CHLRE_09g393543v5 (Uncharacterized protein), Chlamydomonas reinhardtii

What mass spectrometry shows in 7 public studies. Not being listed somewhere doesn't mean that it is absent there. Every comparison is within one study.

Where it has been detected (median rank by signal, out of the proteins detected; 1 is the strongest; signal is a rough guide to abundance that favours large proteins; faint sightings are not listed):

cultured cells  rank 930 of 2200 (6 studies, 120 to 2400)

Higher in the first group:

very low CO2 (24 h) vs high CO2, in wild type, in Chlamydomonas reinhardtii CC-4349 cells grown photoautotrophically: 14-fold (n=6)
very low CO2 (24 h) vs high CO2, in CP12 deletion mutant, in Chlamydomonas reinhardtii CC-4349 cells grown photoautotrophically: 8.3-fold (n=6)